Mus musculus Sec24d SEC24 homolog D, COPII coat complex component

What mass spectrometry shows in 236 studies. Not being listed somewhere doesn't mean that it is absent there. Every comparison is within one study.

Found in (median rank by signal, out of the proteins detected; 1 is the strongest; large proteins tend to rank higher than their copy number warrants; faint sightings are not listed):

- pancreatic islets: rank 250 of 5500 (5 studies, 160 to 630)
- lacrimal gland: rank 190 of 1500 (1 study)
- lung fibroblasts: rank 450 of 7100 (1 study)
- skin fibroblasts: rank 460 of 5400 (1 study)
- pancreas: rank 340 of 2700 (3 studies, 110 to 610)
- LLC cells: rank 580 of 5500 (1 study)
- cortical astrocytes: rank 680 of 6500 (1 study)
- intestine: rank 820 of 6000 (4 studies, 290 to 2000)
- embryonic fibroblasts: rank 930 of 6400 (12 studies, middle half 860 to 1100)
- fibroblasts: rank 980 of 6400 (2 studies, 690 to 1300)
- MIN6 cells: rank 980 of 5600 (2 studies, 830 to 1100)
- Pfa1 cells: rank 850 of 4100 (1 study)
- proximal colon: rank 1100 of 5900 (1 study)
- thoracic aorta: rank 1300 of 7900 (1 study)
- forepaw: rank 830 of 3500 (1 study)
- B16 cells: rank 1100 of 5600 (1 study)
- C2C12 cells: rank 1200 of 6100 (2 studies, 980 to 1400)
- ileum: rank 1200 of 6100 (1 study)
- MH22a cells: rank 1200 of 6300 (1 study)
- pancreatic epithelial cells: rank 1100 of 5400 (1 study)
- tendon: rank 750 of 2300 (1 study)
- TtT/GF cells: rank 710 of 2000 (1 study)
- liver: rank 1100 of 5000 (42 studies, middle half 910 to 1500)
- alveolar type 2 cells: rank 990 of 3700 (1 study)
- colon: rank 990 of 3300 (6 studies, 790 to 2200)
- distal colon: rank 1300 of 6000 (1 study)
- liver endothelial cells: rank 1100 of 4100 (1 study)
- aorta: rank 1300 of 4600 (2 studies, 1100 to 1500)
- preosteoclasts: rank 1400 of 5600 (1 study)
- NSC-34 cells: rank 1500 of 6300 (1 study)
- NCU10K cells: rank 1200 of 3600 (1 study)
- podocytes: rank 1700 of 7400 (1 study)
- back skin: rank 1200 of 3600 (1 study)
- N9 microglia: rank 1600 of 6300 (1 study)
- stomach: rank 1800 of 7700 (3 studies, 1800 to 2300)
- 3T3-L1 adipocytes: rank 1200 of 3000 (1 study)
- hepatocytes: rank 1800 of 7100 (2 studies, 930 to 2700)
- back skin dermis: rank 930 of 1900 (1 study)
- small intestine: rank 1600 of 5200 (1 study)
- ML-1 cells: rank 1900 of 7000 (1 study)
- spinal cord neural stem cells: rank 1600 of 5400 (1 study)
- gonadal white adipocytes: rank 2000 of 7600 (1 study)
- liver sinusoidal endothelial cells: rank 1800 of 6500 (1 study)
- bone marrow-derived macrophages: rank 1800 of 6200 (4 studies, 1200 to 2300)
- lineage-negative bone marrow cells: rank 1500 of 4000 (1 study)
- left atrium: rank 1700 of 5500 (1 study)
- right atrium: rank 1700 of 5500 (1 study)
- ear dermis: rank 1100 of 2000 (1 study)
- bEnd.3 cells: rank 1800 of 5600 (1 study)
- IMG microglial cells: rank 2100 of 7700 (2 studies, 1800 to 2400)
- bone marrow: rank 2200 of 7600 (2 studies, 1400 to 2900)
- Th2 cells: rank 2100 of 7200 (2 studies, 1800 to 2500)
- pancreatic ductal adenocarcinoma xenograft (Homo sapiens with Mus musculus): rank 1400 of 2800 (1 study)
- Hoxb8-derived macrophages: rank 1900 of 5100 (2 studies, 1800 to 2000)
- primary myoblasts: rank 1900 of 5000 (2 studies, 1500 to 2300)
- cardiomyocytes: rank 2000 of 5500 (1 study)
- CT26 cells: rank 1300 of 2100 (1 study)
- right ventricle: rank 2000 of 5100 (1 study)
- kidney glomerulus: rank 2600 of 8800 (1 study)
- intestinal epithelial cells: rank 2400 of 7300 (1 study)
- large intestine: rank 2400 of 7300 (1 study)
- kidney: rank 2400 of 6800 (7 studies, 1600 to 2800)
- reprogrammed hepatocytes: rank 1800 of 3800 (1 study)
- cultured microglia: rank 2500 of 7000 (1 study)
- cortical cultures (Mus musculus with Human alphaherpesvirus 1): rank 1900 of 4100 (1 study)
- cortical cultures: rank 1900 of 4200 (1 study)
- CD8+ T cells: rank 2700 of 7700 (3 studies, 1700 to 5500)
- sperm: rank 2100 of 4600 (2 studies)
- BV-2 cells: rank 2000 of 4300 (4 studies, 1400 to 3100)
- cortico-hippocampal neurons: rank 2000 of 4000 (1 study)
- skeletal muscle: rank 2200 of 5100 (2 studies, 2200 to 2300)
- CGR8 cells: rank 2500 of 6000 (1 study)
- nucleus pulposus: rank 2100 of 4300 (1 study)
- superior mesenteric artery: rank 1600 of 2400 (1 study)
- cytotoxic T cells: rank 2700 of 6600 (5 studies, 1900 to 2800)
- iKras PDAC cells: rank 2400 of 5100 (1 study)
- spleen: rank 2900 of 7500 (5 studies, 1400 to 3100)
- skin: rank 1800 of 2700 (3 studies, 1200 to 2100)
- osteoclasts: rank 2000 of 3400 (1 study)
- forebrain: rank 3000 of 7600 (1 study)
- left ventricle: rank 2400 of 4900 (1 study)
- cancer-associated fibroblasts: rank 2600 of 5500 (1 study)
- small intestine epithelium: rank 2400 of 4900 (1 study)
- hippocampal neurons: rank 3000 of 7300 (2 studies, 2700 to 3300)
- brain endothelial cells: rank 2500 of 4900 (4 studies, 1900 to 3000)
- heart: rank 2800 of 5900 (6 studies, 1300 to 3600)
- RAW264.7 cells (Mus musculus with Streptococcus suis): rank 1900 of 2800 (1 study)
- Ba/F3 cells: rank 2700 of 5300 (2 studies, 2200 to 3100)
- spermatogonia: rank 2500 of 4600 (1 study)
- cortical neurons: rank 3300 of 7700 (2 studies, 2800 to 3700)
- lung: rank 3000 of 6300 (10 studies, middle half 2200 to 3200)
- cerebellum: rank 3200 of 6900 (1 study)
- peritoneal macrophages: rank 3300 of 6800 (1 study)
- kidney tubules: rank 3200 of 6600 (1 study)
- subcutaneous white adipose tissue: rank 3200 of 6100 (1 study)
- glomeruli: rank 4100 of 9700 (1 study)
- thymus: rank 3700 of 8000 (1 study)
- glomerulus: rank 3600 of 7400 (2 studies, 3000 to 4300)
- gonadal adipose tissue: rank 3400 of 6400 (1 study)
- hepatoma cells: rank 4000 of 8600 (1 study)
- bone marrow monocytes: rank 2800 of 4200 (1 study)
- Hepa 1-6 cells: rank 2900 of 4500 (1 study)
- brain: rank 3600 of 6900 (4 studies, 1800 to 5300)
- somites: rank 3800 of 7500 (1 study)
- pluripotent stem cells: rank 3700 of 7000 (1 study)
- pancreatic cancer cells: rank 3700 of 7100 (1 study)
- cerebral cortex: rank 4100 of 8600 (1 study)
- peritoneal mast cells: rank 3000 of 4700 (1 study)
- AML cells: rank 3300 of 5600 (1 study)
- adipose tissue: rank 3600 of 6500 (1 study)
- spinal cord stem cell cultures: rank 4000 of 7700 (1 study)
- mast cells: rank 3700 of 6600 (1 study)
- primary neurons: rank 4400 of 9200 (1 study)
- testis: rank 4400 of 8900 (2 studies, 3900 to 4800)
- gastruloids: rank 3300 of 5000 (1 study)
- bone marrow inflammatory monocytes: rank 3800 of 6700 (1 study)
- heart left ventricle: rank 3400 of 5100 (1 study)
- CD4+ T cells: rank 4000 of 7100 (3 studies, 3100 to 4600)
- LM3 cells: rank 3600 of 5800 (1 study)
- embryonic stem cells: rank 3500 of 5200 (3 studies, 3300 to 4000)
- hypothalamus: rank 4000 of 6700 (2 studies, 3900 to 4100)
- brown adipose tissue: rank 3600 of 5300 (1 study)
- embryo: rank 3800 of 5700 (1 study)
- blood myeloid cells: rank 3900 of 6000 (1 study)
- anterior presomitic mesoderm: rank 4500 of 7800 (1 study)
- head: rank 3900 of 5800 (1 study)
- posterior presomitic mesoderm: rank 4500 of 7400 (1 study)
- hippocampus: rank 4600 of 7000 (6 studies, 2900 to 5500)
- blood progenitor cells: rank 5000 of 8300 (1 study)
- hematopoietic progenitor cells: rank 4500 of 6600 (1 study)

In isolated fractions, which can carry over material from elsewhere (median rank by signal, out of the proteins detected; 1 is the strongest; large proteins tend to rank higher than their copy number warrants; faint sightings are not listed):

- liver, extracellular matrix: rank 140 of 2800 (1 study)
- primary myoblasts, cytoplasm: rank 210 of 3800 (1 study)
- small intestine, extracellular vesicles: rank 200 of 900 (1 study)
- embryonic fibroblasts, membranes: rank 420 of 3700 (1 study)
- embryonic fibroblasts, cytoplasm: rank 340 of 2000 (1 study)
- brain endothelial cells, extracellular vesicles: rank 540 of 4900 (1 study)
- C2C12 cells, cytoplasm: rank 730 of 6900 (1 study)
- Engelbreth-Holm-Swarm sarcoma, extracellular matrix: rank 450 of 1600 (1 study)
- MC3T3-E1 cells, matrix vesicles: rank 480 of 1600 (1 study)
- liver, nuclear extract: rank 1200 of 6500 (1 study)
- liver, post-nuclear supernatant: rank 910 of 3800 (1 study)
- tail tendon, soluble fraction: rank 750 of 2600 (1 study)
- MH-S cells, extracellular vesicles: rank 1100 of 4300 (1 study)
- gonadal white adipocytes, culture medium: rank 1800 of 6900 (1 study)

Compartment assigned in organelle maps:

- cytoplasm: liver

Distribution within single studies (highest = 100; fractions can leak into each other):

- liver 100, kidney 26, brain 21
- BV-2 cells 100, cultured microglia 95, microglia 12
- liver 100, kidney 33, brain 20
- small intestine 100, liver 85, stomach 74, large intestine 70, down to brain 13

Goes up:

- splenic CD23+ B cells from mice, purified and stimulated in vitro | TLR9 ligand added vs none, in wild-type B cells stimulated with anti-IgM and anti-CD40 | 2.7-fold (n=4)
- splenic CD23+ B cells from mice, purified and stimulated in vitro | TLR9 ligand added vs none, in Rock1 knockout B cells stimulated with anti-IgM and anti-CD40 | 3.1-fold (n=4)
- interscapular brown adipose tissue of mice | high-fat diet vs normal chow diet | 2-fold (n=4)
- C2C12 mouse myoblast cell lysates | Igf2 GGCT motif deletion vs wild type | 1.6-fold
- primary CD4+ T cells from mice transduced with a Foxk1 vector vs primary CD4+ T cells from mice transduced with an empty vector | FOXK1 overexpression vs empty vector, both activated with CD3/CD28 for 24 h | 1.5-fold (n=4)
- primary CD4+ T cells from mice transduced with an empty vector | CD3/CD28 activation for 48 h vs non-stimulated, empty vector | 2.3-fold (n=4)
- cultured mouse cells with mutant ZNG1 vs cultured mouse cells with wild-type ZNG1 | ZNG1 mutant vs wild type, both with Beng50 | 1.7-fold (n=4)
- mouse E14Tg2a embryonic stem cells | 2iL to serum/LIF for 3 days vs 2iL | 1.9-fold (n=3)
- mouse E14Tg2a embryonic stem cells | 2iL to serum/LIF for 7 days vs 2iL | 1.9-fold (n=3)
- epiblast-like cells differentiated for 48 h from mouse J1 embryonic stem cells vs naive mouse J1 embryonic stem cells cultured in 2i/LIF | epiblast-like cells (48 h differentiation) vs naive embryonic stem cells, both wild type | 3.5-fold (n=3)
- mouse EPP2 pancreatic cancer cells with doxycycline-induced Cas9 | Ctu1 knockout vs control, both with 50 nM rapamycin | 1.5-fold (n=5)
- mouse embryonic stem cell-derived gastruloids | 48 h vs 0 h | 1.8-fold (n=3)
- heart tissue of mice | heterozygous Chchd10 mutant knock-in vs wild type | 1.6-fold (n=4)
- immortalized adult-derived mouse microglial (IMG) cells | LPS (24 h) vs untreated, in Kdm5b knockout cells | 1.6-fold (n=3)
- kidney of adult mice | unilateral ureteral obstruction vs sham operation | 2.8-fold (n=5)
- cultured primary mouse mast cells | IgE, IL-4 and IL-33 vs untreated | 1.7-fold (n=4)
- allograft tumors of mouse melanoma cells grown in C57BL/6 mice | Ndufs4 knockout vs non-targeting control | 1.5-fold (n=4)
- right ventricle of adult mice | high-fat diet, L-NAME and chronic hypoxia vs standard chow diet | 1.6-fold (n=4)
- superior mesenteric artery of 14-week-old mice | smooth muscle-specific LRP1 knockout vs wild type | 1.5-fold (n=4)

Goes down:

- FACS-sorted blood progenitor cells from mice | GATA-2 -77 enhancer mutant vs wild type | 2.3-fold (n=3)
- mouse embryonic fibroblasts and early iPSC colonies during reprogramming with Yamanaka factors | CYLD-deficient vs wild-type, day 4 of reprogramming | 2.8-fold (n=3)
- mouse embryonic stem cell-derived gastruloids | 96 h vs 0 h | 1.9-fold (n=3)
- mouse embryonic stem cell-derived gastruloids | 120 h vs 0 h | 2-fold (n=3)
- kidney of C57BL/6J mice | 4 weeks vs 1 week of age | 1.7-fold (n=10)
- ultrapure mitochondria isolated from liver of adult male C57BL/6N mice on a chow diet | IMT vs vehicle, both on a chow diet | 3.4-fold (n=3)
- mouse MH22a hepatoma cells | tirapazamine-resistant subline (kept in 5 µM tirapazamine) vs parental line | 1.4-fold (n=3)
- pancreatic islets of female mice | beta-cell Vps41 knockout vs floxed control | 1.8-fold (n=3)
- back skin of mice | old vs young | 1.6-fold (n=4)

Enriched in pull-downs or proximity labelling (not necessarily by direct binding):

- benzonase-treated chromatin immunoprecipitates from formaldehyde-crosslinked liver of C57BL/6N mice | BMAL1 pull-down vs IgG control, with benzonase | 2.2-fold (n=4)

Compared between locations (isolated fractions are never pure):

- Mus musculus | kidney vs brain | 1.7-fold higher (n=2)
- Mus musculus nuclear extract | kidney vs liver, ZT4 | 4.4-fold lower (n=3)
- Mus musculus nuclear extract | kidney vs liver, ZT7 | 4.2-fold lower (n=3)
- heart tissue of mice | left atrium vs left ventricle | 1.9-fold higher (n=3)
- Mus musculus | liver vs brain | 4.8-fold higher (n=2)
- Mus musculus | liver vs brain | 5.1-fold higher (n=2)
- Mus musculus nuclear extract | lung vs liver, ZT7 | 3.3-fold lower (n=3)
- Mus musculus nuclear extract | lung vs liver, ZT10 | 4.2-fold lower (n=3)
- Mus musculus | pDC vs cDC1 | 3-fold higher (n=4)
- Mus musculus | pDC vs cDC2 | 2.6-fold higher (n=4)